Escherichia coli moaA, GTP 3',8-cyclase [P30745]

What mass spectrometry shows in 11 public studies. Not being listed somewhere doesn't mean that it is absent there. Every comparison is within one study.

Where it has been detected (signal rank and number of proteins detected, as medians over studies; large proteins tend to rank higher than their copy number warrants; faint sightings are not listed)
cultured cells; no. 1400 of 2300 (6 studies, 550 to 1600)
cultured cells (Escherichia coli with Escherichia virus T7); no. 1500 of 2700 (1 study)

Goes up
valine added vs no addition, editing-deficient IleRS with clpB deletion — Escherichia coli K-12 cells — 1.8-fold (n=4)
norvaline added vs no addition, editing-deficient IleRS with clpB deletion — Escherichia coli K-12 cells — 1.6-fold (n=4)
fur deletion vs wild type, aerobic growth — Escherichia coli K-12 MG1655 cells grown in MOPS glucose minimal medium — 21-fold (n=3)
fur ryhB double deletion vs wild type, aerobic growth — Escherichia coli K-12 MG1655 cells grown in MOPS glucose minimal medium — 27-fold (n=3)
Resc4 expression vs natural metC expression — soluble fraction of E. coli delta metC cells grown in minimal medium to stationary phase — quantified only in Resc4 soluble (n=3)

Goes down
2,2'-dipyridyl (iron chelation) vs no chelator, in tusA deletion — Escherichia coli BW25113 cells grown anaerobically in LB with nitrate — 3.8-fold (n=3)